**Small molecules and lipids in blood plasma of sedentary adult female F344 rats**

Blood plasma was taken from female Fischer 344 rats, six months old at the start of the study, kept as sedentary controls in an endurance-training study. Five days a week these rats were placed on a stationary treadmill so that their handling matched that of the trained animals. Plasma was analysed by untargeted reversed-phase liquid chromatography with positive-mode mass spectrometry, a method suited to lipids and to moderately polar metabolites.

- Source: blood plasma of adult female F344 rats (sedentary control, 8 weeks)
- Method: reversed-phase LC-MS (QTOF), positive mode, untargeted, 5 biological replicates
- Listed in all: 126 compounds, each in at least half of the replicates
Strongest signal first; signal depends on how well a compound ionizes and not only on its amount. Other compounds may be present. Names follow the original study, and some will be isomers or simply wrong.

| rank | molecule |
| --- | --- |
| 1 | LPC 18:2 |
| 2 | LPC 20:4 |
| 3 | LPC 20:3 |
| 4 | SM 42:2;O2 |
| 5 | LPC 18:1 |
| 6 | PC 36:3 |
| 7 | PC 36:2 |
| 8 | PC 34:1 |
| 9 | LPC 16:1 |
| 10 | PC 38:6 |
| 11 | SM 34:2;O2 |
| 12 | PC 40:6 |
| 13 | PC 34:2 |
| 14 | LPC 17:0 |
| 15 | SM 42:1;O2 |
| 16 | PC 32:0 |
| 17 | PC 36:4 |
| 18 | SM 40:1;O2 |
| 19 | LPC 14:0 |
| 20 | CAR 18:1 |
| 21 | Glycocholic acid |
| 22 | PC 32:2 |
| 23 | PC 34:4 |
| 24 | CAR 16:0 |
| 25 | SM 40:2;O2 |
| 26 | PC 32:1 |
| 27 | LPC 20:0 |
| 28 | PC 35:2 |
| 29 | DG 36:3 |
| 30 | PC 34:3 |
| 31 | LPC 15:0 |
| 32 | SM 36:2;O2 |
| 33 | CAR 18:0 |
| 34 | SM 32:1;O2 |
| 35 | Tryptophan |
| 36 | PC 30:0 |
| 37 | DG 18:1_18:1 |
| 38 | SM 36:1;O2 |
| 39 | CAR 18:2 |
| 40 | PC 33:2 |
| 41 | Sphingosine 1-phosphate |
| 42 | PC 40:8 |
| 43 | CAR 16:1 |
| 44 | CAR 14:0 |
| 45 | CAR 2:0 |
| 46 | Cholesterol |
| 47 | DG 34:1 |
| 48 | CAR 4:0 |
| 49 | SM 36:3;O2 |
| 50 | DG 34:2 |
| 51 | CAR 14:1 |
| 52 | CAR 5:0 |
| 53 | Proline |
| 54 | alpha-Tocopherol |
| 55 | Hippuric acid |
| 56 | SM 38:1;O2 |
| 57 | MG 18:1 |
| 58 | Leucine or Isoleucine |
| 59 | Nicotinamide |
| 60 | Valine |
| 61 | CAR 12:0 |
| 62 | CAR 3:0 |
| 63 | Pantothenic acid |
| 64 | Leucine |
| 65 | Indole-3-propionic acid |
| 66 | Choline |
| 67 | Deoxycholic acid |
| 68 | Uric acid |
| 69 | CAR 14:2 |
| 70 | gamma-Glutamylleucine |
| 71 | Oleamide |
| 72 | Cytidine |
| 73 | Carnitine |
| 74 | CAR 6:0 |
| 75 | CAR 20:0 |
| 76 | CAR 16:3 |
| 77 | Isoleucine |
| 78 | Leu-Pro |
| 79 | PC 35:3 |
| 80 | Biliverdin |
| 81 | Glycochenodeoxycholic acid |
| 82 | LPE 18:0 |
| 83 | Ile-Pro |
| 84 | SM 35:1;O2 |
| 85 | Hypoxanthine |
| 86 | Bilirubin |
| 87 | Indoleacetic acid |
| 88 | CAR 12:1 |
| 89 | CAR 5:0;OH |
| 90 | Sphinganine |
| 91 | CAR 16:2 |
| 92 | Glucose |
| 93 | Citric acid |
| 94 | Thyroxine |
| 95 | CAR 10:0 |
| 96 | Glu-Phe |
| 97 | CAR 10:1 |
| 98 | CAR 8:0 |
| 99 | 25-Hydroxycholesterol |
| 100 | N-Acetylleucine |
| 101 | gamma-Glutamylisoleucine |
| 102 | Pipecolic acid |
| 103 | gamma-Glutamylmethionine |
| 104 | Alanine |
| 105 | Methionine |
| 106 | Aminobutyric acid |
| 107 | Dimethylglycine |
| 108 | Pyroglutamic acid |
| 109 | Sphingosine |
| 110 | Sebacic acid |
| 111 | Glycerophosphocholine |
| 112 | Kynurenine |
| 113 | Uridine |
| 114 | Glutamine |
| 115 | Indole-3-lactic acid |
| 116 | Inosine |
| 117 | 5'-Methylthioadenosine |
| 118 | Uracil |
| 119 | 2-Piperidinone |
| 120 | Serotonin |
| 121 | CAR 8:1 |
| 122 | N-Acetylmethionine |
| 123 | CAR 5:1 |
| 124 | Cortisol |
| 125 | Methyl indole-3-acetate |
| 126 | 3-Methoxytyrosine |

Lysophosphatidylcholines, phosphatidylcholines and sphingomyelins are the strongest signals. This is typical of reversed-phase positive-mode analysis of plasma, where these choline-containing lipids ionize very well. Acylcarnitines, bile acids such as glycocholic acid, and amino acids such as tryptophan appear at lower intensity.